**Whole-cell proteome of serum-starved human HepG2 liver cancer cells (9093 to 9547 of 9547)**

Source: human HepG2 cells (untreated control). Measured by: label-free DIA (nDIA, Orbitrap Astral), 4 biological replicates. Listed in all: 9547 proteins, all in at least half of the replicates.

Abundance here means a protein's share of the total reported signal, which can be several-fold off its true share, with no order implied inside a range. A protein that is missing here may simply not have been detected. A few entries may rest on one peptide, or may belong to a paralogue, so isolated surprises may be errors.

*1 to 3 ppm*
gene	name
ACOT2	Acyl-coenzyme A thioesterase 2, mitochondrial
ADIPOR1	Adiponectin receptor protein 1
AKR1C4	Aldo-keto reductase family 1 member C4
ARF1	ADP-ribosylation factor 1
ARL4D	ADP-ribosylation factor-like protein 4D
ARMC7	Armadillo repeat-containing protein 7
ATP2A3	Sarcoplasmic/endoplasmic reticulum calcium ATPase 3
ATP8A1	Phospholipid-transporting ATPase IA
ATXN7L2	Ataxin-7-like protein 2
ATXN7L3	Ataxin-7-like protein 3
AZI2	5-azacytidine-induced protein 2
B3GNT8	UDP-GlcNAc:betaGal beta-1,3-N-acetylglucosaminyltransferase 8
BCDIN3D	RNA 5'-monophosphate methyltransferase
BICRAL	BRD4-interacting chromatin-remodeling complex-associated protein-like
BMI1	Polycomb complex protein BMI-1
BMPR2	Bone morphogenetic protein receptor type-2
BTN3A1	Butyrophilin subfamily 3 member A1
C14orf93	Uncharacterized protein C14orf93
C15orf61	Uncharacterized protein C15orf61
C2orf42	Uncharacterized protein C2orf42
CGRRF1	Cell growth regulator with RING finger domain protein 1
COL1A2	Collagen alpha-2(I) chain
CPZ	Carboxypeptidase Z
CRAMP1	Protein cramped-like
CYB5D2	Neuferricin
DAGLA	Diacylglycerol lipase-alpha
DDI1	Protein DDI1 homolog 1
DET1	DET1 homolog
DISC1	Disrupted in schizophrenia 1 protein
EIF4EBP2	Eukaryotic translation initiation factor 4E-binding protein 2
ELOVL2	Very long chain fatty acid elongase 2
ESCO2	N-acetyltransferase ESCO2
FAM219A	Protein FAM219A
FAM222B	Protein FAM222B
FAM86B2/FAM86B1	Putative protein N-methyltransferase FAM86B2
FANCC	Fanconi anemia group C protein
FANCE	Fanconi anemia group E protein
FBLN7	Fibulin-7
FBP1	Fructose-1,6-bisphosphatase 1
FBXL2	F-box/LRR-repeat protein 2
FBXO31	F-box only protein 31
FGGY	FGGY carbohydrate kinase domain-containing protein
FOXN3	Forkhead box protein N3
GNMT	Glycine N-methyltransferase
GRB14	Growth factor receptor-bound protein 14
GRHL1	Grainyhead-like protein 1 homolog
GSTA3	Glutathione S-transferase A3
GTDC1	tRNA-queuosine alpha-mannosyltransferase
H2BC5	Histone H2B type 1-D
HAO2	2-Hydroxyacid oxidase 2
HILPDA	Hypoxia-inducible lipid droplet-associated protein
HMGXB3	HMG domain-containing protein 3
IL27RA	Interleukin-27 receptor subunit alpha
INO80B	INO80 complex subunit B
INO80D	INO80 complex subunit D
ITGB3BP	Centromere protein R
KATNIP	Katanin-interacting protein
KCNJ10	ATP-sensitive inward rectifier potassium channel 10
KCTD18	BTB/POZ domain-containing protein KCTD18
KCTD2	BTB/POZ domain-containing protein KCTD2
KICS2	KICSTOR subunit 2
KLF10	Krueppel-like factor 10
KLHDC10	Kelch domain-containing protein 10
KMT2E	Inactive histone-lysine N-methyltransferase 2E
KMT5B	Histone-lysine N-methyltransferase KMT5B
LARGE1	Xylosyl- and glucuronyltransferase LARGE1
LCAT	Phosphatidylcholine-sterol acyltransferase
LRP1B	Low-density lipoprotein receptor-related protein 1B
LRRC25	Leucine-rich repeat-containing protein 25
LRRC45	Leucine-rich repeat-containing protein 45
LUM	Lumican
MAFK	Transcription factor MafK
MAP3K15	Mitogen-activated protein kinase kinase kinase 15
MCM8	DNA helicase MCM8
METTL25	Probable methyltransferase-like protein 25
MFAP4	Microfibril-associated glycoprotein 4
MFSD12	Major facilitator superfamily domain-containing protein 12
MFSD4B	Sodium-dependent glucose transporter 1
MINDY2	Ubiquitin carboxyl-terminal hydrolase MINDY-2
MR1	Major histocompatibility complex class I-related protein 1
MSX1	Homeobox protein MSX-1
MTERF2	Transcription termination factor 2, mitochondrial
MTHFD2L	Bifunctional methylenetetrahydrofolate dehydrogenase/cyclohydrolase 2, mitochondrial
MX2	Interferon-induced GTP-binding protein Mx2
NDFIP2	NEDD4 family-interacting protein 2
NOS3	Nitric oxide synthase 3
NPC1L1	NPC1-like intracellular cholesterol transporter 1
NPRL2	GATOR1 complex protein NPRL2
OPHN1	Oligophrenin-1
OTX1	Homeobox protein OTX1
PARD3B	Partitioning defective 3 homolog B
PCDHB3	Protocadherin beta-3
PFKFB1	6-phosphofructo-2-kinase/fructose-2,6-bisphosphatase 1
PNPLA3	1-acylglycerol-3-phosphate O-acyltransferase PNPLA3
PPFIA4	Liprin-alpha-4
PPP1R26	Protein phosphatase 1 regulatory subunit 26
PRAP1	Proline-rich acidic protein 1
PRIMPOL	DNA-directed primase/polymerase protein
PROZ	Vitamin K-dependent protein Z
PSD4	PH and SEC7 domain-containing protein 4
RAB3IL1	Guanine nucleotide exchange factor for Rab-3A
RAD52	DNA repair protein RAD52 homolog
RASGRF2	Ras-specific guanine nucleotide-releasing factor 2
RBMS2	RNA-binding motif, single-stranded-interacting protein 2
RBP7	Retinoid-binding protein 7
RECK	Reversion-inducing cysteine-rich protein with Kazal motifs
RESF1	Retroelement silencing factor 1
RFXANK	DNA-binding protein RFXANK
RNF8	E3 ubiquitin-protein ligase RNF8
RUBCN	Run domain Beclin-1-interacting and cysteine-rich domain-containing protein
SALL1	Sal-like protein 1
SALL3	Sal-like protein 3
SCN9A	Sodium channel protein type 9 subunit alpha
SHQ1	Protein SHQ1 homolog
SIVA1	Apoptosis regulatory protein Siva
SLC10A5	Sodium/bile acid cotransporter 5
SLC25A28	Mitoferrin-2
SLC27A5	Long-chain fatty acid transport protein 5
SLC36A4	Neutral amino acid uniporter 4
SLC51A	Organic solute transporter subunit alpha
SLX4	Structure-specific endonuclease subunit SLX4
SMPDL3B	Acid sphingomyelinase-like phosphodiesterase 3b
SNAPC2	snRNA-activating protein complex subunit 2
SNAPC3	snRNA-activating protein complex subunit 3
SNURF	SNRPN upstream reading frame protein
SPPL3	Signal peptide peptidase-like 3
SPRY2	Protein sprouty homolog 2
SRD5A3	Polyprenal reductase
SREBF1	Sterol regulatory element-binding protein 1
SRGAP3	SLIT-ROBO Rho GTPase-activating protein 3
SSBP4	Single-stranded DNA-binding protein 4
SSH2	Protein phosphatase Slingshot homolog 2
SSR2	Translocon-associated protein subunit beta
STC2	Stanniocalcin-2
STK17B	Serine/threonine-protein kinase 17B
SULT1C4	Sulfotransferase 1C4
TCF4	Transcription factor 4
TESK2	Dual specificity testis-specific protein kinase 2
TMEM129	E3 ubiquitin-protein ligase TM129
TMEM35B	Transmembrane protein 35B
TMEM39B	Transmembrane protein 39B
TMEM44	Transmembrane protein 44
TMEM67	Meckelin
TNFRSF19	Tumor necrosis factor receptor superfamily member 19
TNFSF9	Tumor necrosis factor ligand superfamily member 9
TNIP2	TNFAIP3-interacting protein 2
TRAK1	Trafficking kinesin-binding protein 1
TRAPPC6A	Trafficking protein particle complex subunit 6A
TRIM39	E3 ubiquitin-protein ligase TRIM39
TRIM8	E3 ubiquitin-protein ligase TRIM8
TTC8	Tetratricopeptide repeat protein 8
UROC1	Urocanate hydratase
USP2	Ubiquitin carboxyl-terminal hydrolase 2
WBP1L	WW domain binding protein 1-like
WWC3	Protein WWC3
YY1AP1	YY1-associated protein 1
ZBED4	Zinc finger BED domain-containing protein 4
ZBED5	Zinc finger BED domain-containing protein 5
ZBTB48	Zinc finger and BTB domain-containing protein 48
ZC3H10	Zinc finger CCCH domain-containing protein 10
ZCCHC14	Zinc finger CCHC domain-containing protein 14
ZFP37	Zinc finger protein 37 homolog
ZFX	Zinc finger X-chromosomal protein
ZHX1-C8orf76	Zinc fingers and homeoboxes protein 1, isoform 2
ZKSCAN2	Zinc finger protein with KRAB and SCAN domains 2
ZMYM6	Zinc finger MYM-type protein 6
ZNF275	Zinc finger protein 275
ZNF280B	Zinc finger protein 280B
ZNF331	Zinc finger protein 331
ZNF417	Zinc finger protein 417
ZNF420	Zinc finger protein 420
ZNF443	Zinc finger protein 443
ZNF503	Zinc finger protein 503
ZNF57	Zinc finger protein 57
ZNF639	Zinc finger protein 639
ZNF654	Zinc finger protein 654
ZNF780A	Zinc finger protein 780A
ZNF805	Zinc finger protein 805
ZNF814	Zinc finger protein 814
ZNF865	Zinc finger protein 865
ZNF91	Zinc finger protein 91
ZNG1B	Zinc-regulated GTPase metalloprotein activator 1B
ZSWIM1	Zinc finger SWIM domain-containing protein 1

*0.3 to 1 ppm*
gene_name	protein_name
AADAC	Arylacetamide deacetylase
ABCA7	Phospholipid-transporting ATPase ABCA7
ACBD4	Acyl-CoA-binding domain-containing protein 4
AKNA	Microtubule organization protein AKNA
ALDOB	Fructose-bisphosphate aldolase B
AMER1	APC membrane recruitment protein 1
ANAPC13	Anaphase-promoting complex subunit 13
ANKRD61	Ankyrin repeat domain-containing protein 61
ANO8	Anoctamin-8
AOAH	Acyloxyacyl hydrolase
APOL3	Apolipoprotein L3
ARHGAP42	Rho GTPase-activating protein 42
ATP10D	Phospholipid-transporting ATPase VD
B9D2	B9 domain-containing protein 2
BCAS1	Breast carcinoma-amplified sequence 1
BMAL1	Basic helix-loop-helix ARNT-like protein 1
BRMS1	Breast cancer metastasis-suppressor 1
BTBD3	BTB/POZ domain-containing protein 3
C11orf52	Uncharacterized protein C11orf52
C1orf53	Uncharacterized protein C1orf53
C22orf39	Synaptic plasticity regulator PANTS
CABLES2	CDK5 and ABL1 enzyme substrate 2
CASP8AP2	CASP8-associated protein 2
CASZ1	Zinc finger protein castor homolog 1
CBARP	Voltage-dependent calcium channel beta subunit-associated regulatory protein
CBFA2T2	Protein CBFA2T2
CCDC88B	Coiled-coil domain-containing protein 88B
CCL15	C-C motif chemokine 15
CCNG1	Cyclin-G1
CD302	CD302 antigen
CD40	Tumor necrosis factor receptor superfamily member 5
CD68	Macrosialin
CDKL5	Cyclin-dependent kinase-like 5
CELSR3	Cadherin EGF LAG seven-pass G-type receptor 3
CEP63	Centrosomal protein of 63 kDa
CHCHD10	Coiled-coil-helix-coiled-coil-helix domain-containing protein 10, mitochondrial
CITED2	Cbp/p300-interacting transactivator 2
CLCN4	H(+)/Cl(-) exchange transporter 4
CNTN1	Contactin-1
COA5	Cytochrome c oxidase assembly factor 5
COX7B	Cytochrome c oxidase subunit 7B, mitochondrial
CRY1	Cryptochrome-1
CSGALNACT1	Chondroitin sulfate N-acetylgalactosaminyltransferase 1
CSPP1	Centrosome and spindle pole-associated protein 1
CUEDC1	CUE domain-containing protein 1
DAZAP2	DAZ-associated protein 2
DCD	Dermcidin
DDIT3	DNA damage-inducible transcript 3 protein
DDIT4	DNA damage-inducible transcript 4 protein
DGCR6	Protein DGCR6
DGCR6L	Protein DGCR6L
DHX58	ATP-dependent RNA helicase DHX58
DMTF1	Cyclin-D-binding Myb-like transcription factor 1
DNASE1L1	Deoxyribonuclease-1-like 1
DUS4L	tRNA-dihydrouridine(20a/20b) synthase [NAD(P)+]-like
E2F3	Transcription factor E2F3
EFCAB6	EF-hand calcium-binding domain-containing protein 6
EP400P1	Putative EP400-like protein
ERCC6L2	DNA excision repair protein ERCC-6-like 2
FAM193B	Protein FAM193B
FANCM	Fanconi anemia group M protein
FBXO32	F-box only protein 32
FBXO44	F-box only protein 44
FBXO6	F-box only protein 6
FMN1	Formin-1
FMOD	Fibromodulin
FOXQ1	Forkhead box protein Q1
FRMD6	FERM domain-containing protein 6
FRS3	Fibroblast growth factor receptor substrate 3
FZD4	Frizzled-4
GALNT6	Polypeptide N-acetylgalactosaminyltransferase 6
GAREM1	GRB2-associated and regulator of MAPK protein 1
GJC1	Gap junction gamma-1 protein
GLOD5	Glyoxalase domain-containing protein 5
GOLGA7B	Golgin subfamily A member 7B
GPANK1	G patch domain and ankyrin repeat-containing protein 1
GPSM1	G-protein-signaling modulator 1
HELQ	Helicase POLQ-like
HHAT	Protein-cysteine N-palmitoyltransferase HHAT
HIPK2	Homeodomain-interacting protein kinase 2
HOMER2	Homer protein homolog 2
IFNAR1	Interferon alpha/beta receptor 1
IL32	Interleukin-32
INPP5E	Phosphatidylinositol polyphosphate 5-phosphatase type IV
INVS	Inversin
KDM4F	Probable lysine-specific demethylase 4F
KDM7A	Lysine-specific demethylase 7A
KIF3C	Kinesin-like protein KIF3C
KIF5A	Kinesin heavy chain isoform 5A
KLHDC8B	Kelch domain-containing protein 8B
KLHL15	Kelch-like protein 15
KLHL2	Kelch-like protein 2
KLHL20	Kelch-like protein 20
KMT5A	N-lysine methyltransferase KMT5A
KRT20	Keratin, type I cytoskeletal 20
KRT3	Keratin, type II cytoskeletal 3
LEPROT	Leptin receptor gene-related protein
LRRC58	Leucine-rich repeat-containing protein 58
LYST	Lysosomal-trafficking regulator
MAPK6	Mitogen-activated protein kinase 6
MARCHF7	E3 ubiquitin-protein ligase MARCHF7
MEGF8	Multiple epidermal growth factor-like domains protein 8
MELK	Maternal embryonic leucine zipper kinase
MFSD14B	Hippocampus abundant transcript-like protein 1
MKS1	Tectonic-like complex member MKS1
MPHOSPH9	M-phase phosphoprotein 9
MSANTD3	Myb/SANT-like DNA-binding domain-containing protein 3
MT2A	Metallothionein-2
MTF1	Metal regulatory transcription factor 1
MTLN	Mitoregulin
MTURN	Maturin
NEMP2	Nuclear envelope integral membrane protein 2
NFE2L1	Endoplasmic reticulum membrane sensor NFE2L1
NFE2L2	Nuclear factor erythroid 2-related factor 2
NID2	Nidogen-2
NIPA2	Magnesium transporter NIPA2
NPW	Neuropeptide W
NR0B2	Nuclear receptor subfamily 0 group B member 2
NR1D2	Nuclear receptor subfamily 1 group D member 2
NRP2	Neuropilin-2
NUDT13	NAD(P)H pyrophosphatase NUDT13, mitochondrial
OBSCN	Obscurin
OR14I1	Olfactory receptor 14I1
ORAI3	Protein orai-3
OSCAR	Osteoclast-associated immunoglobulin-like receptor
OSER1	Oxidative stress-responsive serine-rich protein 1
OTUB2	Ubiquitin thioesterase OTUB2
PABPC1L	Polyadenylate-binding protein 1-like
PALB2	Partner and localizer of BRCA2
PCDH12	Protocadherin-12
PDE9A	High affinity cGMP-specific 3',5'-cyclic phosphodiesterase 9A
PEX11A	Peroxisomal membrane protein 11A
PIGZ	GPI alpha-1,2-mannosyltransferase 4
PIK3IP1	Phosphoinositide-3-kinase-interacting protein 1
PIP5K1B	Phosphatidylinositol 4-phosphate 5-kinase type-1 beta
PLEKHA4	Pleckstrin homology domain-containing family A member 4
PLEKHM3	Pleckstrin homology domain-containing family M member 3
PLEKHN1	Pleckstrin homology domain-containing family N member 1
POC1B	POC1 centriolar protein homolog B
PODXL2	Podocalyxin-like protein 2
PPARD	Peroxisome proliferator-activated receptor delta
PPP1R15B	Protein phosphatase 1 regulatory subunit 15B
PRELID3B	PRELI domain containing protein 3B
PTP4A3	Protein tyrosine phosphatase type IVA 3
R3HDM2	R3H domain-containing protein 2
RASA4	Ras GTPase-activating protein 4
RGCC	Regulator of cell cycle RGCC
RGPD2	RANBP2-like and GRIP domain-containing protein 2
RGS22	Regulator of G-protein signaling 22
RLIM	E3 ubiquitin-protein ligase RLIM
RNF115	E3 ubiquitin-protein ligase RNF115
RNF130	E3 ubiquitin-protein ligase RNF130
RPUSD1	RNA pseudouridylate synthase domain-containing protein 1
RSRP1	Arginine/serine-rich protein 1
SATB2	DNA-binding protein SATB2
SCLT1	Sodium channel and clathrin linker 1
SCN2A	Sodium channel protein type 2 subunit alpha
SEMA6A	Semaphorin-6A
SHANK3	SH3 and multiple ankyrin repeat domains protein 3
SIRT4	NAD-dependent protein lipoamidase sirtuin-4, mitochondrial
SLC2A13	Proton myo-inositol cotransporter
SLC37A2	Glucose-6-phosphate exchanger SLC37A2
SLC39A13	Zinc transporter ZIP13
SLC39A9	Zinc transporter ZIP9
SLC43A2	Large neutral amino acids transporter small subunit 4
SPAG4	Sperm-associated antigen 4 protein
SPP1	Osteopontin
SPRING1	SREBP regulating gene protein
STARD5	StAR-related lipid transfer protein 5
STK40	Serine/threonine-protein kinase 40
SYDE2	Rho GTPase-activating protein SYDE2
TCHP	Trichoplein keratin filament-binding protein
TCIM	Transcriptional and immune response regulator
TENT5A	Terminal nucleotidyltransferase 5A
TENT5C	Terminal nucleotidyltransferase 5C
TFDP2	Transcription factor Dp-2
THRB	Thyroid hormone receptor beta
TLCD2	TLC domain-containing protein 2
TM4SF5	Transmembrane 4 L6 family member 5
TMCO4	Transmembrane and coiled-coil domain-containing protein 4
TMEM134	Transmembrane protein 134
TMEM38A	Trimeric intracellular cation channel type A
TNFRSF1A	Tumor necrosis factor receptor superfamily member 1A
TNFSF10	Tumor necrosis factor ligand superfamily member 10
TNFSF15	Tumor necrosis factor ligand superfamily member 15
TPGS1	Tubulin polyglutamylase complex subunit 1
TRAPPC14	Trafficking protein particle complex subunit 14
TRIM35	E3 ubiquitin-protein ligase TRIM35
TRNP1	TMF-regulated nuclear protein 1
TSPAN33	Tetraspanin-33
TTLL7	Tubulin polyglutamylase TTLL7
TUBB1	Tubulin beta-1 chain
TULP4	Tubby-related protein 4
USP35	Ubiquitin carboxyl-terminal hydrolase 35
XBP1	X-box-binding protein 1
ZBTB20	Zinc finger and BTB domain-containing protein 20
ZBTB24	Zinc finger and BTB domain-containing protein 24
ZBTB37	Zinc finger and BTB domain-containing protein 37
ZBTB39	Zinc finger and BTB domain-containing protein 39
ZBTB44	Zinc finger and BTB domain-containing protein 44
ZBTB5	Zinc finger and BTB domain-containing protein 5
ZEB2	Zinc finger E-box-binding homeobox 2
ZFP1	Zinc finger protein 1 homolog
ZFP30	Zinc finger protein 30 homolog
ZFP90	Zinc finger protein 90 homolog
ZNF124	Zinc finger protein 124
ZNF250	Zinc finger protein 250
ZNF273	Zinc finger protein 273
ZNF28	Zinc finger protein 28
ZNF337	Zinc finger protein 337
ZNF358	Zinc finger protein 358
ZNF408	Zinc finger protein 408
ZNF44	Zinc finger protein 44
ZNF483	Zinc finger protein 483
ZNF529	Zinc finger protein 529
ZNF555	Zinc finger protein 555
ZNF561	Zinc finger protein 561
ZNF614	Zinc finger protein 614
ZNF624	Zinc finger protein 624
ZNF653	Zinc finger protein 653
ZNF664	Zinc finger protein 664
ZNF7	Zinc finger protein 7
ZNF708	Zinc finger protein 708
ZNF709	Zinc finger protein 709
ZNF724	Zinc finger protein 724
ZNF746	Zinc finger protein 746
ZNF76	Zinc finger protein 76
ZNF792	Zinc finger protein 792
ZNF852	Zinc finger protein 852
ZNRF3	E3 ubiquitin-protein ligase ZNRF3
ZSCAN29	Zinc finger and SCAN domain-containing protein 29
ZSCAN30	Zinc finger and SCAN domain-containing protein 30
ZSCAN31	Zinc finger and SCAN domain-containing protein 31

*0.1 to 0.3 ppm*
symbol	protein
CEP164	Centrosomal protein of 164 kDa
CLHC1	Clathrin heavy chain linker domain-containing protein 1
DCUN1D2	DCN1-like protein 2
F2RL1	Proteinase-activated receptor 2
FAM161A	Protein FAM161A
FZD6	Frizzled-6
GDF7	Growth/differentiation factor 7
HIF1A	Hypoxia-inducible factor 1-alpha
IFNAR2	Interferon alpha/beta receptor 2
LTBP3	Latent-transforming growth factor beta-binding protein 3
LYSMD4	LysM and putative peptidoglycan-binding domain-containing protein 4
MSANTD7	Myb/SANT-like DNA-binding domain-containing protein 7
MYPOP	Myb-related transcription factor, partner of profilin
NKAIN3	Sodium/potassium-transporting ATPase subunit beta-1-interacting protein 3
NLGN4Y	Neuroligin-4, Y-linked
NUPR1	Nuclear protein 1
PAEP	Glycodelin
PODN	Podocan
PPRC1	Peroxisome proliferator-activated receptor gamma coactivator-related protein 1
PTPRH	Receptor-type tyrosine-protein phosphatase H
RASA4B	Ras GTPase-activating protein 4B
SDCCAG8	Serologically defined colon cancer antigen 8
SNRPG	Small nuclear ribonucleoprotein G
SPINK5	Serine protease inhibitor Kazal-type 5
TMEM170A	Transmembrane protein 170A
TMEM9B	Transmembrane protein 9B
TRMT44	Probable tRNA (uracil-O(2)-)-methyltransferase
UNC93A	Protein unc-93 homolog A
VWA3A	von Willebrand factor A domain-containing protein 3A
WWC1	Protein KIBRA
ZNF205	Transcriptional repressor RHIT
ZNF286A	Zinc finger protein 286A
ZNF660	Zinc finger protein 660

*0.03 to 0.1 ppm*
symbol	name
CCR6	C-C chemokine receptor type 6
GPR157	G-protein coupled receptor 157
RNF145	RING finger protein 145
VCPKMT	Protein N-lysine methyltransferase METTL21D
ZNF616	Zinc finger protein 616

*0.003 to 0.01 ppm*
symbol	description
ZSCAN20	Zinc finger and SCAN domain-containing protein 20